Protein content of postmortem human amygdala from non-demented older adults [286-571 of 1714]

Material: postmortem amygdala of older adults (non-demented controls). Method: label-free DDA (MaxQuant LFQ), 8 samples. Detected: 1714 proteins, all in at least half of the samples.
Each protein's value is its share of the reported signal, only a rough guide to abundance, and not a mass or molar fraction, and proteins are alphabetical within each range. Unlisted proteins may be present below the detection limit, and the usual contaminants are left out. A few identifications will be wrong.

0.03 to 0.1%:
gene_name	description
AARS1	Alanine--tRNA ligase, cytoplasmic
ACAA2	3-ketoacyl-CoA thiolase, mitochondrial
ACAT2	Acetyl-CoA acetyltransferase, cytosolic
ACBD7	Acyl-CoA-binding domain-containing protein 7
ACOT13	Acyl-coenzyme A thioesterase 13
ACTR1B	Beta-centractin
ACTR2	Actin-related protein 2
ACTR3	Actin-related protein 3
ACYP2	Acylphosphatase-2
ADD3	Gamma-adducin
ADIRF	Adipogenesis regulatory factor
AHNAK	Neuroblast differentiation-associated protein AHNAK
AKR1B1	Aldo-keto reductase family 1 member B1
AKR7A2	Aflatoxin B1 aldehyde reductase member 2
ALAD	Delta-aminolevulinic acid dehydratase
ALDH1L1	Cytosolic 10-formyltetrahydrofolate dehydrogenase
ALDH4A1	Delta-1-pyrroline-5-carboxylate dehydrogenase, mitochondrial
ALDH7A1	Alpha-aminoadipic semialdehyde dehydrogenase
ANXA5	Annexin A5
AP2S1	AP-2 complex subunit sigma
APOD	Apolipoprotein D
ARHGAP1	Rho GTPase-activating protein 1
ARPC1A	Actin-related protein 2/3 complex subunit 1A
ARPC2	Actin-related protein 2/3 complex subunit 2
ARPC3	Actin-related protein 2/3 complex subunit 3
ARPC5L	Actin-related protein 2/3 complex subunit 5-like protein
ASAH1	Acid ceramidase
ATP5ME	ATP synthase F(0) complex subunit e, mitochondrial
ATP6V0D2	V-type proton ATPase subunit d 2
ATP6V1C1	V-type proton ATPase subunit C 1
ATP6V1D	V-type proton ATPase subunit D
ATP8A1	Phospholipid-transporting ATPase IA
BAIAP2	BAR/IMD domain-containing adapter protein 2
BDH1	D-beta-hydroxybutyrate dehydrogenase, mitochondrial
CA1	Carbonic anhydrase 1
CADM2	Cell adhesion molecule 2
CADM3	Cell adhesion molecule 3
CALR	Calreticulin
CAMKV	CaM kinase-like vesicle-associated protein
CAND1	Cullin-associated NEDD8-dissociated protein 1
CAP1	Adenylyl cyclase-associated protein 1
CAPZA2	F-actin-capping protein subunit alpha-2
CCT3	T-complex protein 1 subunit gamma
CCT5	T-complex protein 1 subunit epsilon
CCT6A	T-complex protein 1 subunit zeta
CCT7	T-complex protein 1 subunit eta
CCT8	T-complex protein 1 subunit theta
CD47	Leukocyte surface antigen CD47
CD81	CD81 antigen
CDC37	Hsp90 co-chaperone Cdc37
CISD1	CDGSH iron-sulfur domain-containing protein 1
CLIC4	Chloride intracellular channel protein 4
CLTA	Clathrin light chain A
CLTB	Clathrin light chain B
CLU	Clusterin
CMPK1	UMP-CMP kinase
COX4I1	Cytochrome c oxidase subunit 4 isoform 1, mitochondrial
COX6C	Cytochrome c oxidase subunit 6C
COX7C	Cytochrome c oxidase subunit 7C, mitochondrial
CPLX1	Complexin-1
CRIP2	Cysteine-rich protein 2
CRYL1	Lambda-crystallin homolog
CSRP1	Cysteine and glycine-rich protein 1
CST3	Cystatin-C
CTNNA2	Catenin alpha-2
CUTA	Protein CutA
CYRIB	CYFIP-related Rac1 interactor B
DBI	Acyl-CoA-binding protein
DBN1	Drebrin
DBNL	Drebrin-like protein
DCLK1	Serine/threonine-protein kinase DCLK1
DCTN2	Dynactin subunit 2
DLAT	Dihydrolipoyllysine-residue acetyltransferase component of pyruvate dehydrogenase complex, mitochondrial
DLST	Dihydrolipoyllysine-residue succinyltransferase component of 2-oxoglutarate dehydrogenase complex, mitochondrial
DNAJA2	DnaJ homolog subfamily A member 2
DNAJC6	Auxilin
DNM1L	Dynamin-1-like protein
DNM3	Dynamin-3
DPYSL4	Dihydropyrimidinase-related protein 4
DYNC1H1	Cytoplasmic dynein 1 heavy chain 1
DYNLL2	Dynein light chain 2, cytoplasmic
DYNLRB1	Dynein light chain roadblock-type 1
EEF1G	Elongation factor 1-gamma
EEF2	Elongation factor 2
EHD3	EH domain-containing protein 3
EIF4A2	Eukaryotic initiation factor 4A-II
EIF4H	Eukaryotic translation initiation factor 4H
EIF5A/EIF5AL1/EIF5A2	Eukaryotic translation initiation factor 5A-1
ENOPH1	Enolase-phosphatase E1
EPN1	Epsin-1
ETFA	Electron transfer flavoprotein subunit alpha, mitochondrial
ETFB	Electron transfer flavoprotein subunit beta
EZR	Ezrin
FABP5	Fatty acid-binding protein 5
FARSA	Phenylalanine--tRNA ligase alpha subunit
FASN	Fatty acid synthase
FH	Fumarate hydratase, mitochondrial
FLOT1	Flotillin-1
FN3K	Fructosamine-3-kinase
FXYD6	FXYD domain-containing ion transport regulator 6
GANAB	Neutral alpha-glucosidase AB
GARS1	Glycine--tRNA ligase
GATD3	Glutamine amidotransferase-like class 1 domain-containing protein 3, mitochondrial
GDAP1	Ganglioside-induced differentiation-associated protein 1
GET3	ATPase GET3
GLUL	Glutamine synthetase
GMFB	Glia maturation factor beta
GNAI1	Guanine nucleotide-binding protein G(i) subunit alpha-1
GNAI2	Guanine nucleotide-binding protein G(i) subunit alpha-2
GNAO1	Guanine nucleotide-binding protein G(o) subunit alpha
GNAQ	Guanine nucleotide-binding protein G(q) subunit alpha
GNG2	Guanine nucleotide-binding protein G(I)/G(S)/G(O) subunit gamma-2
GPD2	Glycerol-3-phosphate dehydrogenase, mitochondrial
GPX4	Phospholipid hydroperoxide glutathione peroxidase GPX4
GRHPR	Glyoxylate reductase/hydroxypyruvate reductase
GSTO1	Glutathione S-transferase omega-1
GUK1	Guanylate kinase
H2BC21/H2BC3/H2BC17/…	Histone H2B type 2-E
H3-3A/H3C1/H3-4	Histone H3.3
HADHA	Trifunctional enzyme subunit alpha, mitochondrial
HAGH	Hydroxyacylglutathione hydrolase, mitochondrial
HAPLN2	Hyaluronan and proteoglycan link protein 2
HDHD2	Haloacid dehalogenase-like hydrolase domain-containing protein 2
HIBADH	3-hydroxyisobutyrate dehydrogenase, mitochondrial
HNRNPC/HNRNPCL4/HNRNPCL1/…	Heterogeneous nuclear ribonucleoproteins C1/C2
HNRNPU	Heterogeneous nuclear ribonucleoprotein U
HPCAL4	Hippocalcin-like protein 4
HSD17B10	3-hydroxyacyl-CoA dehydrogenase type-2
HSP90AB2P	Putative heat shock protein HSP 90-beta 2
HSP90B1	Endoplasmin
HSPA12B	Heat shock 70 kDa protein 12B
HSPA2	Heat shock-related 70 kDa protein 2
HSPA4L	Heat shock 70 kDa protein 4L
HSPH1	Heat shock protein 105 kDa
ICAM5	Intercellular adhesion molecule 5
IDH3B	Isocitrate dehydrogenase [NAD] subunit beta, mitochondrial
IDH3G	Isocitrate dehydrogenase [NAD] subunit gamma, mitochondrial
IGKC	Immunoglobulin kappa constant
IGSF8	Immunoglobulin superfamily member 8
IMMT	MICOS complex subunit MIC60
IMPA1	Inositol monophosphatase 1
KATNAL2	Katanin p60 ATPase-containing subunit A-like 2
KBTBD11	Kelch repeat and BTB domain-containing protein 11
KPNB1	Importin subunit beta-1
L1CAM	Neural cell adhesion molecule L1
LANCL1	Glutathione S-transferase LANCL1
LASP1	LIM and SH3 domain protein 1
LHPP	Phospholysine phosphohistidine inorganic pyrophosphate phosphatase
LMNA	Prelamin-A/C
MAG	Myelin-associated glycoprotein
MAP2K1	Dual specificity mitogen-activated protein kinase kinase 1
MAP6	Microtubule-associated protein 6
MATR3	Matrin-3
MOG	Myelin-oligodendrocyte glycoprotein
MSN	Moesin
MTPN	Myotrophin
MYL12A/MYL12B	Myosin regulatory light chain 12A
NAPA	Alpha-soluble NSF attachment protein
NAXE	NAD(P)H-hydrate epimerase
NCDN	Neurochondrin
NCKAP1	Nck-associated protein 1
NDRG1	Protein NDRG1
NDUFA12	NADH dehydrogenase [ubiquinone] 1 alpha subcomplex subunit 12
NDUFA2	NADH dehydrogenase [ubiquinone] 1 alpha subcomplex subunit 2
NDUFA5	NADH dehydrogenase [ubiquinone] 1 alpha subcomplex subunit 5
NDUFA6	NADH dehydrogenase [ubiquinone] 1 alpha subcomplex subunit 6
NDUFA8	NADH dehydrogenase [ubiquinone] 1 alpha subcomplex subunit 8
NDUFB1	NADH dehydrogenase [ubiquinone] 1 beta subcomplex subunit 1
NDUFB4	NADH dehydrogenase [ubiquinone] 1 beta subcomplex subunit 4
NDUFB9	NADH dehydrogenase [ubiquinone] 1 beta subcomplex subunit 9
NDUFS3	NADH dehydrogenase [ubiquinone] iron-sulfur protein 3, mitochondrial
NDUFV1	NADH dehydrogenase [ubiquinone] flavoprotein 1, mitochondrial
NDUFV2	NADH dehydrogenase [ubiquinone] flavoprotein 2, mitochondrial
NEDD8	Ubiquitin-like protein NEDD8
NEFH	Neurofilament heavy polypeptide
NEGR1	Neuronal growth regulator 1
NHERF1	Na(+)/H(+) exchange regulatory cofactor NHE-RF1
NIPSNAP2	Protein NipSnap homolog 2
NIPSNAP3A	Protein NipSnap homolog 3A
NNT	NAD(P) transhydrogenase, mitochondrial
NPM1	Nucleophosmin
NPTN	Neuroplastin
NPTXR	Neuronal pentraxin receptor
NUTF2	Nuclear transport factor 2
OPA1	Dynamin-like GTPase OPA1, mitochondrial
OPCML	Opioid-binding protein/cell adhesion molecule
PADI2	Protein-arginine deiminase type-2
PAFAH1B3	Platelet-activating factor acetylhydrolase IB subunit alpha1
PAICS	Bifunctional phosphoribosylaminoimidazole carboxylase/phosphoribosylaminoimidazole succinocarboxamide synthetase
PAK1	Serine/threonine-protein kinase PAK 1
PCBP1	Poly(rC)-binding protein 1
PCBP2	Poly(rC)-binding protein 2
PCSK1N	ProSAAS
PDCD6	Programmed cell death protein 6
PDHA1	Pyruvate dehydrogenase E1 component subunit alpha, somatic form, mitochondrial
PDXP	Chronophin
PFKL	ATP-dependent 6-phosphofructokinase, liver type
PGD	6-phosphogluconate dehydrogenase, decarboxylating
PGM1	Phosphoglucomutase-1
PGM2L1	Glucose 1,6-bisphosphate synthase
PHPT1	14 kDa phosphohistidine phosphatase
PHYHIP	Phytanoyl-CoA hydroxylase-interacting protein
PITHD1	PITH domain-containing protein 1
PITPNA	Phosphatidylinositol transfer protein alpha isoform
PMVK	Phosphomevalonate kinase
PPP1R7	Protein phosphatase 1 regulatory subunit 7
PPP3CA	Protein phosphatase 3 catalytic subunit alpha
PPP3CB	Serine/threonine-protein phosphatase 2B catalytic subunit beta isoform
PPP3R1	Calcineurin subunit B type 1
PPT1	Palmitoyl-protein thioesterase 1
PRKAR1A	cAMP-dependent protein kinase type I-alpha regulatory subunit
PRKCA	Protein kinase C alpha type
PRKCG	Protein kinase C gamma type
PSAT1	Phosphoserine aminotransferase
PSD3	PH and SEC7 domain-containing protein 3
PSMA1	Proteasome subunit alpha type-1
PSMA2	Proteasome subunit alpha type-2
PSMA4	Proteasome subunit alpha type-4
PSMB2	Proteasome subunit beta type-2
PSMB3	Proteasome subunit beta type-3
PTPA	Serine/threonine-protein phosphatase 2A activator
PURA	Transcriptional activator protein Pur-alpha
PYGM	Glycogen phosphorylase, muscle form
RAB7A	Ras-related protein Rab-7a
RAC1	Ras-related C3 botulinum toxin substrate 1
RMDN3	Regulator of microtubule dynamics protein 3
RNH1	Ribonuclease inhibitor
RPLP2	Large ribosomal subunit protein P2
RPSA	Small ribosomal subunit protein uS2
RTN1	Reticulon-1
RTN4	Reticulon-4
RUFY3	Protein RUFY3
SARS1	Serine--tRNA ligase, cytoplasmic
SCG2	Secretogranin-2
SDHB	Succinate dehydrogenase [ubiquinone] iron-sulfur subunit, mitochondrial
SELENBP1	Methanethiol oxidase
SEPTIN6	Septin-6
SEPTIN9	Septin-9
SFXN1	Sideroflexin-1
SFXN3	Sideroflexin-3
SIRPA	Tyrosine-protein phosphatase non-receptor type substrate 1
SKP1	S-phase kinase-associated protein 1
SLC17A7	Vesicular glutamate transporter 1
SLC25A22	Mitochondrial glutamate carrier 1
SLC2A3/SLC2A14	Solute carrier family 2, facilitated glucose transporter member 3
SLC3A2	Amino acid transporter heavy chain SLC3A2
SRI	Sorcin
ST13/ST13P5/ST13P4	Hsc70-interacting protein
STIP1	Stress-induced-phosphoprotein 1
STRAP	Serine-threonine kinase receptor-associated protein
STX1A	Syntaxin-1A
SUCLA2	Succinate--CoA ligase [ADP-forming] subunit beta, mitochondrial
SUCLG1	Succinate--CoA ligase [ADP/GDP-forming] subunit alpha, mitochondrial
TALDO1	Transaldolase
TBCA	Tubulin-specific chaperone A
TCP1	T-complex protein 1 subunit alpha
THY1	Thy-1 membrane glycoprotein
TOLLIP	Toll-interacting protein
TOM1L2	TOM1-like protein 2
TPD52	Tumor protein D52
TPM1	Tropomyosin alpha-1 chain
TPM3	Tropomyosin alpha-3 chain
TPM4	Tropomyosin alpha-4 chain
TPP1	Tripeptidyl-peptidase 1
TRIM2	Tripartite motif-containing protein 2
TUFM	Elongation factor Tu, mitochondrial
TXN	Thioredoxin
TXNL1	Thioredoxin-like protein 1
UBE2N	Ubiquitin-conjugating enzyme E2 N
UGP2	UTP--glucose-1-phosphate uridylyltransferase
USP14	Ubiquitin carboxyl-terminal hydrolase 14
USP5	Ubiquitin carboxyl-terminal hydrolase 5
VAPB	Vesicle-associated membrane protein-associated protein B/C
VAT1L	Synaptic vesicle membrane protein VAT-1 homolog-like
VPS35	Vacuolar protein sorting-associated protein 35
WARS1	Tryptophan--tRNA ligase, cytoplasmic
WASF1	Actin-binding protein WASF1

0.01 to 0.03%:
gene	description
BDH2	Dehydrogenase/reductase SDR family member 6
BSG	Basigin
CAMK2G	Calcium/calmodulin-dependent protein kinase type II subunit gamma
DECR1	2,4-dienoyl-CoA reductase [(3E)-enoyl-CoA-producing], mitochondrial
ME3	NADP-dependent malic enzyme, mitochondrial
MICOS13	MICOS complex subunit MIC13
PSMA5	Proteasome subunit alpha type-5
SLC25A11	Mitochondrial 2-oxoglutarate/malate carrier protein
TBCB	Tubulin-folding cofactor B